Title: LRRCC1, Leucine-rich repeat and coiled-coil domain-containing protein 1, Homo sapiens

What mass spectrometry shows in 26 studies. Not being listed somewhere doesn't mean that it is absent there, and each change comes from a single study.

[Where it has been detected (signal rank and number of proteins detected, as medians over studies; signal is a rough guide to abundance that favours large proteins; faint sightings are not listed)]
  lentoid bodies  rank 170 of 8700 (1 study)
  sperm  rank 710 of 3300 (6 studies, 560 to 2600)
  urinary bladder  rank 980 of 1600 (1 study)
  pancreatic cancer cells  rank 2500 of 6300 (1 study)
  Flp-In 293 cells  rank 3400 of 7700 (1 study)
  D283 Med cells  rank 4100 of 9600 (1 study)
  KMS-34 cells  rank 3000 of 4700 (1 study)
  blastocyst  rank 3800 of 5800 (1 study)
  mesenchymal stem cells  rank 4400 of 6300 (1 study)
  prostate cancer cells  rank 5900 of 9600 (1 study)

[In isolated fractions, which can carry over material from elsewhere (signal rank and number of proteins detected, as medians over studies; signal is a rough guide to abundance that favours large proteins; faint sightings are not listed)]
  KE-37 cells, centrosomes  rank 720 of 3000 (1 study)

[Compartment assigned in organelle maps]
  centrosome  HEK293 cells

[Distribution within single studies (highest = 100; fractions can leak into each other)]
  HCC1187 cells 100, BT-549 cells 57, HCC70 cells 46, HCC1569 cells 45, down to HCC1954 cells 30
  MOLT-3 cells 100, MOLT-4 cells 78, RCH-ACV cells 74, SUP-B15 cells 68, down to PEER cells 21

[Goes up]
  human A375 melanoma cells | vemurafenib (24 h) vs untreated | 1.6-fold (n=3)
  human high-grade serous ovarian cancer cells | BCL2 inhibitor (72 h) vs DMSO | 2.1-fold (n=3)
  human ReNcell neural stem cells differentiated into neurons | day 3 vs day 0 of neuronal induction, 2D culture | 1.6-fold (n=2)
  human ReNcell neural stem cells differentiated into neurons | day 8 vs day 0 of neuronal induction, 2D culture | 1.7-fold (n=2)
  human ReNcell neural stem cells differentiated into neurons | day 3 vs day 0 of neuronal induction, 3D culture | 1.7-fold (n=2)
  human ReNcell neural stem cells differentiated into neurons | day 8 vs day 0 of neuronal induction, 3D culture | 1.9-fold (n=2)

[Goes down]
  human A375 melanoma cells | gemcitabine (20 nM, 24 h) vs untreated | 1.7-fold (n=3)
  human A431 epidermoid carcinoma cells | gefitinib (48 h) vs untreated, both with control siRNA | 1.4-fold (n=3)
  H9 human embryonic stem cells differentiating into induced neurons by NGN2 induction | day 4 vs day 0 of neuronal differentiation | 1.4-fold (n=2)
  H9 human embryonic stem cells differentiating into induced neurons by NGN2 induction | day 6 vs day 0 of neuronal differentiation | 1.8-fold (n=2)
  H9 human embryonic stem cells differentiating into induced neurons by NGN2 induction | day 8 vs day 0 of neuronal differentiation | 1.5-fold (n=2)
  H9 human embryonic stem cells differentiating into induced neurons by NGN2 induction | day 10 vs day 0 of neuronal differentiation | 1.4-fold (n=2)
  H9 human embryonic stem cells differentiating into induced neurons by NGN2 induction | day 12 vs day 0 of neuronal differentiation | 1.8-fold (n=2)
  human SEM B-cell acute lymphoblastic leukemia cells carrying an auxin-inducible degron on CTCF | CTCF degradation by IAA (24 h) vs untreated | 1.4-fold (n=3)

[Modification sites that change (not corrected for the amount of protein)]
  K836 acetylation (Q9C099): human HAP1 cells | MS-275 (3 µM, 24 h) vs untreated | 1.9-fold higher (n=3)